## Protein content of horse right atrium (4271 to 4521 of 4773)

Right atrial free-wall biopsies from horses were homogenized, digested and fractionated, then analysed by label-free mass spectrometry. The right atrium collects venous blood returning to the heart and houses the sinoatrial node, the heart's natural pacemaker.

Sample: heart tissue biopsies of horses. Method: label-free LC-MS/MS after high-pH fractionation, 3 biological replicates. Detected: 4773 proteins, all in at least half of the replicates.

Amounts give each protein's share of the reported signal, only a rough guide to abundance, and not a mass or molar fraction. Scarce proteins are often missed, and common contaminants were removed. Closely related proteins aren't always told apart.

DPY19L1 – dpy-19-like 1 (C. elegans) | 2.8 ppm, seen in 2 of 3
TSSC4 – tumor suppressing subtransferable candidate 4 | 2.8 ppm
ARMC8 – armadillo repeat containing 8 | 2.8 ppm
ALG11 – ALG11, alpha-1,2-mannosyltransferase | 2.8 ppm, seen in 2 of 3
ULK1 – unc-51 like autophagy activating kinase 1 | 2.8 ppm, seen in 2 of 3
POLR2I – polymerase (RNA) II (DNA directed) polypeptide I, 14.5kDa | 2.8 ppm, seen in 2 of 3
GVIN1 – Uncharacterized protein | 2.8 ppm, seen in 2 of 3
HSD17B7 – hydroxysteroid (17-beta) dehydrogenase 7 | 2.8 ppm, seen in 2 of 3
AKTIP – AKT interacting protein | 2.8 ppm, seen in 2 of 3
SCAF8 – SR-related CTD-associated factor 8 | 2.8 ppm, seen in 2 of 3
FAM120C – family with sequence similarity 120C | 2.8 ppm
GNB5 – guanine nucleotide binding protein (G protein), beta 5 | 2.8 ppm, seen in 2 of 3
IMPDH1 – IMP (inosine 5-monophosphate) dehydrogenase 1 | 2.8 ppm
ENSECAG00000010590 – Uncharacterized protein | 2.8 ppm
DIS3 – DIS3 exosome endoribonuclease and 3-5 exoribonuclease | 2.8 ppm
PGS1 – phosphatidylglycerophosphate synthase 1 | 2.8 ppm
ISG15 – ISG15 ubiquitin-like modifier | 2.7 ppm
PIGT – phosphatidylinositol glycan anchor biosynthesis, class T | 2.7 ppm, seen in 2 of 3
NUMB – numb homolog (Drosophila) | 2.7 ppm
MRM2 – FtsJ RNA methyltransferase homolog 2 (E. coli) | 2.7 ppm
UBE2G2 – ubiquitin-conjugating enzyme E2G 2 | 2.7 ppm
SMG9 – SMG9 nonsense mediated mRNA decay factor | 2.7 ppm, seen in 2 of 3
XRN2 – 5-3 exoribonuclease 2 | 2.7 ppm
OSCP1 – organic solute carrier partner 1 | 2.7 ppm, seen in 2 of 3
UFSP1 – UFM1-specific peptidase 1 (non-functional) | 2.7 ppm, seen in 2 of 3
WDFY1 – WD repeat and FYVE domain containing 1 | 2.7 ppm
GAS7 – growth arrest-specific 7 | 2.7 ppm
DGUOK – deoxyguanosine kinase | 2.7 ppm
OGFR – opioid growth factor receptor | 2.7 ppm
ADCK1 – aarF domain containing kinase 1 | 2.7 ppm
XPO4 – exportin 4 | 2.7 ppm
RASA1 – Uncharacterized protein | 2.7 ppm
PPP1R11 – protein phosphatase 1, regulatory (inhibitor) subunit 11 | 2.7 ppm
VPS52 – Uncharacterized protein | 2.7 ppm, seen in 2 of 3
TRMT61B – tRNA methyltransferase 61 homolog B (S. cerevisiae) | 2.7 ppm
GON7 – chromosome 14 open reading frame 142 | 2.6 ppm, seen in 2 of 3
LIMA1 – LIM domain and actin binding 1 | 2.6 ppm
AKAP7 – A kinase (PRKA) anchor protein 7 | 2.6 ppm
KIAA0391 – Uncharacterized protein | 2.6 ppm
RAP2A – RAP2A, member of RAS oncogene family | 2.6 ppm
APOM – apolipoprotein M | 2.6 ppm, seen in 2 of 3
SNX21 – sorting nexin family member 21 | 2.6 ppm
TPRG1L – tumor protein p63 regulated 1-like | 2.6 ppm, seen in 2 of 3
PPP4R1 – protein phosphatase 4, regulatory subunit 1 | 2.6 ppm
CCDC12 – coiled-coil domain containing 12 | 2.6 ppm
KDSR – 3-ketodihydrosphingosine reductase | 2.6 ppm, seen in 2 of 3
GTF2F2 – general transcription factor IIF, polypeptide 2, 30kDa | 2.6 ppm, seen in 2 of 3
ENSECAG00000016499 – Uncharacterized protein | 2.6 ppm, seen in 2 of 3
EMC6 – ER membrane protein complex subunit 6 | 2.6 ppm, seen in 2 of 3
TAGLN3 – transgelin 3 | 2.6 ppm, seen in 2 of 3
CAMKK2 – calcium/calmodulin-dependent protein kinase kinase 2, beta | 2.6 ppm, seen in 2 of 3
SYK – spleen tyrosine kinase | 2.6 ppm, seen in 2 of 3
CDK9 – cyclin-dependent kinase 9 | 2.6 ppm, seen in 2 of 3
ENSECAG00000024481 – Uncharacterized protein | 2.6 ppm
RBKS – ribokinase | 2.6 ppm, seen in 2 of 3
RPAP1 – RNA polymerase II associated protein 1 | 2.6 ppm
SKIV2L2 – superkiller viralicidic activity 2-like 2 (S. cerevisiae) | 2.6 ppm
TMEM9B – TMEM9 domain family, member B | 2.6 ppm, seen in 2 of 3
POLDIP3 – polymerase (DNA-directed), delta interacting protein 3 | 2.6 ppm
CRP – C-reactive protein, pentraxin-related | 2.6 ppm, seen in 2 of 3
RBCK1 – RanBP-type and C3HC4-type zinc finger containing 1 | 2.6 ppm, seen in 2 of 3
ANKRD28 – ankyrin repeat domain 28 | 2.6 ppm, seen in 2 of 3
TBL2 – transducin (beta)-like 2 | 2.5 ppm, seen in 2 of 3
TMEM41B – transmembrane protein 41B | 2.5 ppm
MON1A – MON1 secretory trafficking family member A | 2.5 ppm
CDK6 – cyclin-dependent kinase 6 | 2.5 ppm, seen in 2 of 3
UCK1 – uridine-cytidine kinase 1 | 2.5 ppm
NOS3 – Nitric oxide synthase | 2.5 ppm, seen in 2 of 3
RNF31 – Uncharacterized protein | 2.5 ppm
RIPK1 – receptor (TNFRSF)-interacting serine-threonine kinase 1 | 2.5 ppm, seen in 2 of 3
UBE4B – ubiquitination factor E4B | 2.5 ppm
CTSS – Uncharacterized protein | 2.5 ppm, seen in 2 of 3
BTNL9 – butyrophilin-like 9 | 2.5 ppm, seen in 2 of 3
MTERF2 – Equus caballus MTERF domain containing 3 (MTERFD3), mRNA. | 2.5 ppm, seen in 2 of 3
ZDHHC5 – zinc finger, DHHC-type containing 5 | 2.5 ppm
TRIM2 – tripartite motif containing 2 | 2.5 ppm, seen in 2 of 3
FHOD1 – formin homology 2 domain containing 1 | 2.5 ppm, seen in 2 of 3
THOC5 – THO complex 5 | 2.5 ppm, seen in 2 of 3
LRCH3 – leucine-rich repeats and calponin homology (CH) domain containing 3 | 2.5 ppm
RECQL – RecQ helicase-like | 2.5 ppm, seen in 2 of 3
WRNIP1 – Werner helicase interacting protein 1 | 2.4 ppm, seen in 2 of 3
GM2A – Equus caballus GM2 ganglioside activator (GM2A), mRNA. | 2.4 ppm
FAM122A – family with sequence similarity 122A | 2.4 ppm
ABHD4 – abhydrolase domain containing 4 | 2.4 ppm
GORASP1 – golgi reassembly stacking protein 1, 65kDa | 2.4 ppm
AIFM2 – apoptosis-inducing factor, mitochondrion-associated, 2 | 2.4 ppm, seen in 2 of 3
GATD1 – Parkinson disease 7 domain containing 1 | 2.4 ppm, seen in 2 of 3
NUP50 – nucleoporin 50kDa | 2.4 ppm
HMGN3 – high mobility group nucleosomal binding domain 3 | 2.4 ppm
RCHY1 – ring finger and CHY zinc finger domain containing 1, E3 ubiquitin protein ligase | 2.4 ppm, seen in 2 of 3
DNASE2 – deoxyribonuclease II, lysosomal | 2.4 ppm
TBL1X – Uncharacterized protein | 2.4 ppm
METTL16 – methyltransferase like 16 | 2.4 ppm
TRAF6 – TNF receptor-associated factor 6, E3 ubiquitin protein ligase | 2.4 ppm
LBP – lipopolysaccharide binding protein | 2.4 ppm, seen in 2 of 3
EHBP1 – EH domain binding protein 1 | 2.4 ppm
PRPF4B – pre-mRNA processing factor 4B | 2.4 ppm
LRCH4 – leucine-rich repeats and calponin homology (CH) domain containing 4 | 2.4 ppm, seen in 2 of 3
VAMP8 – vesicle-associated membrane protein 8 | 2.4 ppm, seen in 2 of 3
GGT7 – gamma-glutamyltransferase 7 | 2.4 ppm
ARHGAP25 – Rho GTPase activating protein 25 | 2.4 ppm
MED29 – mediator complex subunit 29 | 2.4 ppm
ENDOG – endonuclease G | 2.4 ppm, seen in 2 of 3
PARP16 – poly (ADP-ribose) polymerase family, member 16 | 2.4 ppm
CPE – carboxypeptidase E | 2.4 ppm, seen in 2 of 3
MIOS – missing oocyte, meiosis regulator, homolog (Drosophila) | 2.4 ppm, seen in 2 of 3
MAP6 – microtubule-associated protein 6 | 2.3 ppm, seen in 2 of 3
ENSECAG00000018562 – Biogenesis of lysosome-related organelles complex 1 subunit 6 | 2.3 ppm
CAD – carbamoyl-phosphate synthetase 2, aspartate transcarbamylase, and dihydroorotase | 2.3 ppm
HSPA13 – heat shock protein 70kDa family, member 13 | 2.3 ppm
ENSECAG00000006311 – Uncharacterized protein | 2.3 ppm, seen in 2 of 3
SMARCA5 – SWI/SNF related, matrix associated, actin dependent regulator of chromatin, subfamily a, member 5 | 2.3 ppm
MAN2C1 – mannosidase, alpha, class 2C, member 1 | 2.3 ppm, seen in 2 of 3
RAPH1 – Uncharacterized protein | 2.3 ppm
SIKE1 – suppressor of IKBKE 1 | 2.3 ppm
TRAPPC11 – trafficking protein particle complex 11 | 2.3 ppm
TBL1XR1 – transducin (beta)-like 1 X-linked receptor 1 | 2.3 ppm, seen in 2 of 3
ERAP2 – endoplasmic reticulum aminopeptidase 2 | 2.3 ppm
ZNF622 – zinc finger protein 622 | 2.3 ppm
ARHGAP29 – Rho GTPase activating protein 29 | 2.3 ppm, seen in 2 of 3
ENSECAG00000019180 – Uncharacterized protein | 2.3 ppm
LSM14B – LSM14B, SCD6 homolog B (S. cerevisiae) | 2.3 ppm
TBX20 | 2.3 ppm, seen in 2 of 3
VPS53 – vacuolar protein sorting 53 homolog (S. cerevisiae) | 2.3 ppm
GRWD1 – glutamate-rich WD repeat containing 1 | 2.3 ppm, seen in 2 of 3
IGFBP3 – insulin-like growth factor binding protein 3 | 2.3 ppm
CCDC28A – coiled-coil domain containing 28A | 2.3 ppm
CRABP2 – cellular retinoic acid binding protein 2 | 2.3 ppm, seen in 2 of 3
UBLCP1 – ubiquitin-like domain containing CTD phosphatase 1 | 2.3 ppm, seen in 2 of 3
IRF2BPL – interferon regulatory factor 2 binding protein-like | 2.3 ppm, seen in 2 of 3
RBM14 – RNA binding motif protein 14 | 2.3 ppm
ZC3HAV1L – zinc finger CCCH-type, antiviral 1-like | 2.3 ppm
PECR – peroxisomal trans-2-enoyl-CoA reductase | 2.3 ppm, seen in 2 of 3
CASKIN1 – CASK interacting protein 1 | 2.3 ppm, seen in 2 of 3
C9orf78 – chromosome 9 open reading frame 78 | 2.3 ppm, seen in 2 of 3
SH3PXD2A – SH3 and PX domains 2A | 2.3 ppm, seen in 2 of 3
BCL2 – B-cell CLL/lymphoma 2 | 2.3 ppm
CRISP3 – Equus caballus cysteine-rich secretory protein 3 (CRISP3), mRNA. | 2.2 ppm, seen in 2 of 3
XRN1 – 5-3 exoribonuclease 1 | 2.2 ppm
MINK1 – misshapen-like kinase 1 | 2.2 ppm
TAPBPL – TAP binding protein-like | 2.2 ppm, seen in 2 of 3
EXOSC7 – exosome component 7 | 2.2 ppm
PLCD3 – phospholipase C, delta 3 | 2.2 ppm, seen in 2 of 3
JPT1 – hematological and neurological expressed 1 | 2.2 ppm, seen in 2 of 3
TBC1D1 – TBC1 (tre-2/USP6, BUB2, cdc16) domain family, member 1 | 2.2 ppm
SASH1 – SAM and SH3 domain containing 1 | 2.2 ppm, seen in 2 of 3
SUPT16H – suppressor of Ty 16 homolog (S. cerevisiae) | 2.2 ppm, seen in 2 of 3
VSNL1 – visinin-like 1 | 2.2 ppm, seen in 2 of 3
RSL1D1 – ribosomal L1 domain containing 1 | 2.2 ppm
ACP6 – acid phosphatase 6, lysophosphatidic | 2.2 ppm, seen in 2 of 3
EIF1AD – eukaryotic translation initiation factor 1A domain containing | 2.2 ppm
U2SURP – U2 snRNP-associated SURP domain containing | 2.2 ppm, seen in 2 of 3
PPP6R1 – protein phosphatase 6, regulatory subunit 1 | 2.2 ppm, seen in 2 of 3
EIF4E2 – eukaryotic translation initiation factor 4E family member 2 | 2.2 ppm, seen in 2 of 3
NRCAM – neuronal cell adhesion molecule | 2.2 ppm, seen in 2 of 3
CPT1A – Equus caballus carnitine palmitoyltransferase 1A (liver) (CPT1A), mRNA. | 2.2 ppm, seen in 2 of 3
WDR12 – WD repeat domain 12 | 2.2 ppm, seen in 2 of 3
STX6 – syntaxin 6 | 2.2 ppm
TSC22D1 – TSC22 domain family, member 1 | 2.2 ppm
TMEM201 – transmembrane protein 201 | 2.2 ppm
MRPL35 – mitochondrial ribosomal protein L35 | 2.2 ppm
AP1S2 – adaptor-related protein complex 1, sigma 2 subunit | 2.2 ppm, seen in 2 of 3
KBTBD13 – kelch repeat and BTB (POZ) domain containing 13 | 2.2 ppm, seen in 2 of 3
DPP7 – dipeptidyl-peptidase 7 | 2.2 ppm, seen in 2 of 3
PTPRA – protein tyrosine phosphatase, receptor type, A | 2.1 ppm, seen in 2 of 3
CASC4 – cancer susceptibility candidate 4 | 2.1 ppm, seen in 2 of 3
SMARCD2 – SWI/SNF related, matrix associated, actin dependent regulator of chromatin, subfamily d, member 2 | 2.1 ppm
THOC7 – Uncharacterized protein | 2.1 ppm, seen in 2 of 3
FNDC3A – fibronectin type III domain containing 3A | 2.1 ppm, seen in 2 of 3
UBXN2B – UBX domain protein 2B | 2.1 ppm, seen in 2 of 3
LYN – LYN proto-oncogene, Src family tyrosine kinase | 2.1 ppm
PCMTD2 – protein-L-isoaspartate (D-aspartate) O-methyltransferase domain containing 2 | 2.1 ppm
PLEKHM2 – pleckstrin homology domain containing, family M (with RUN domain) member 2 | 2.1 ppm
CLEC16A – C-type lectin domain family 16, member A | 2.1 ppm
KCNA5 – potassium voltage-gated channel, shaker-related subfamily, member 5 | 2.1 ppm, seen in 2 of 3
MGMT – O-6-methylguanine-DNA methyltransferase | 2.1 ppm, seen in 2 of 3
AP3S2 – adaptor-related protein complex 3, sigma 2 subunit | 2.1 ppm
ABCD1 – ATP-binding cassette, sub-family D (ALD), member 1 | 2.1 ppm, seen in 2 of 3
NELL2 – NEL-like 2 (chicken) | 2.1 ppm, seen in 2 of 3
LTBP2 – latent transforming growth factor beta binding protein 2 | 2.1 ppm, seen in 2 of 3
SYNC – syncoilin, intermediate filament protein | 2.1 ppm, seen in 2 of 3
PCMTD1 – protein-L-isoaspartate (D-aspartate) O-methyltransferase domain containing 1 | 2.1 ppm, seen in 2 of 3
UHRF1BP1 – UHRF1 binding protein 1 | 2.1 ppm, seen in 2 of 3
DTNBP1 – dystrobrevin binding protein 1 | 2.1 ppm
SCG2 – secretogranin II | 2.1 ppm, seen in 2 of 3
C8orf37 – chromosome 8 open reading frame 37 | 2.1 ppm, seen in 2 of 3
ADGRA2 – G protein-coupled receptor 124 | 2.1 ppm, seen in 2 of 3
SLC9A3R1 – solute carrier family 9, subfamily A (NHE3, cation proton antiporter 3), member 3 regulator 1 | 2.1 ppm, seen in 2 of 3
ABCA6 – ATP-binding cassette, sub-family A (ABC1), member 6 | 2.1 ppm, seen in 2 of 3
SFRP1 – secreted frizzled-related protein 1 | 2.1 ppm, seen in 2 of 3
ENSECAG00000023813 – Uncharacterized protein | 2 ppm, seen in 2 of 3
PI4KB – phosphatidylinositol 4-kinase, catalytic, beta | 2 ppm, seen in 2 of 3
ENSECAG00000018194 – arginine and glutamate rich 1 | 2 ppm, seen in 2 of 3
DRAP1 – DR1-associated protein 1 (negative cofactor 2 alpha) | 2 ppm, seen in 2 of 3
ENSECAG00000012973 – Coronin | 2 ppm, seen in 2 of 3
EFNB1 – ephrin-B1 | 2 ppm, seen in 2 of 3
LYAR – Ly1 antibody reactive | 2 ppm, seen in 2 of 3
COL21A1 – collagen, type XXI, alpha 1 | 2 ppm, seen in 2 of 3
QRICH1 – glutamine-rich 1 | 2 ppm, seen in 2 of 3
ADAMTSL4 – ADAMTS-like 4 | 2 ppm
TRAPPC9 – trafficking protein particle complex 9 | 2 ppm, seen in 2 of 3
AP4B1 – adaptor-related protein complex 4, beta 1 subunit | 2 ppm, seen in 2 of 3
RBFA – ribosome binding factor A (putative) | 2 ppm, seen in 2 of 3
DTNB – dystrobrevin, beta | 2 ppm, seen in 2 of 3
NUP205 – nucleoporin 205kDa | 2 ppm
ENSECAG00000003934 – Uncharacterized protein | 2 ppm
MATN2 – matrilin 2 | 2 ppm, seen in 2 of 3
C2orf76 – chromosome 2 open reading frame 76 | 2 ppm, seen in 2 of 3
TSR2 – TSR2, 20S rRNA accumulation, homolog (S. cerevisiae) | 2 ppm, seen in 2 of 3
RAVER1 – ribonucleoprotein, PTB-binding 1 | 2 ppm, seen in 2 of 3
CASP6 – caspase 6, apoptosis-related cysteine peptidase | 1.9 ppm, seen in 2 of 3
SMARCE1 – SWI/SNF related, matrix associated, actin dependent regulator of chromatin, subfamily e, member 1 | 1.9 ppm, seen in 2 of 3
SP3 – Sp3 transcription factor | 1.9 ppm
SYP – synaptophysin | 1.9 ppm, seen in 2 of 3
BNIP3L – BCL2/adenovirus E1B 19kDa interacting protein 3-like | 1.9 ppm, seen in 2 of 3
WDR11 – WD repeat domain 11 | 1.9 ppm, seen in 2 of 3
CHM – choroideremia (Rab escort protein 1) | 1.9 ppm, seen in 2 of 3
HDAC10 – histone deacetylase 10 | 1.9 ppm, seen in 2 of 3
MGP – matrix Gla protein | 1.9 ppm, seen in 2 of 3
RAB29 – RAB29, member RAS oncogene family | 1.9 ppm
SNUPN – snurportin 1 | 1.9 ppm, seen in 2 of 3
ENSECAG00000007266 – Uncharacterized protein | 1.9 ppm
ZFYVE21 – zinc finger, FYVE domain containing 21 | 1.9 ppm
MLF2 – myeloid leukemia factor 2 | 1.9 ppm
PDE4D – phosphodiesterase 4D, cAMP-specific | 1.9 ppm
ENSECAG00000007668 – Uncharacterized protein | 1.9 ppm, seen in 2 of 3
LBH – limb bud and heart development | 1.9 ppm, seen in 2 of 3
RGCC – regulator of cell cycle | 1.9 ppm, seen in 2 of 3
ARAF – A-Raf proto-oncogene, serine/threonine kinase | 1.8 ppm
ZNF638 – zinc finger protein 638 | 1.8 ppm, seen in 2 of 3
ENSECAG00000017970 – Uncharacterized protein | 1.8 ppm, seen in 2 of 3
ABI3 – ABI family, member 3 | 1.8 ppm, seen in 2 of 3
ANKZF1 – ankyrin repeat and zinc finger domain containing 1 | 1.8 ppm
PLEKHA5 – pleckstrin homology domain containing, family A member 5 | 1.8 ppm, seen in 2 of 3
PPFIA1 – protein tyrosine phosphatase, receptor type, f polypeptide (PTPRF), interacting protein (liprin), alpha 1 | 1.8 ppm, seen in 2 of 3
NDE1 – nudE neurodevelopment protein 1 | 1.8 ppm, seen in 2 of 3
YTHDC1 – YTH domain containing 1 | 1.8 ppm, seen in 2 of 3
IFI35 – interferon-induced protein 35 | 1.8 ppm, seen in 2 of 3
MAPK8 – mitogen-activated protein kinase 8 | 1.8 ppm, seen in 2 of 3
EML3 – echinoderm microtubule associated protein like 3 | 1.8 ppm, seen in 2 of 3
SRP19 – Uncharacterized protein | 1.8 ppm
NUDCD1 – NudC domain containing 1 | 1.8 ppm, seen in 2 of 3
TRPT1 – tRNA phosphotransferase 1 | 1.8 ppm, seen in 2 of 3
TMEM214 – transmembrane protein 214 | 1.8 ppm, seen in 2 of 3
GMFG – glia maturation factor, gamma | 1.8 ppm, seen in 2 of 3
ARHGAP31 – Rho GTPase activating protein 31 | 1.8 ppm
SERPINE2 – serpin peptidase inhibitor, clade E (nexin, plasminogen activator inhibitor type 1), member 2 | 1.7 ppm
POLR2J – polymerase (RNA) II (DNA directed) polypeptide J, 13.3kDa | 1.7 ppm, seen in 2 of 3
FOXK1 – forkhead box K1 | 1.7 ppm, seen in 2 of 3
FOCAD – focadhesin | 1.7 ppm, seen in 2 of 3
TMEM87A – transmembrane protein 87A | 1.7 ppm, seen in 2 of 3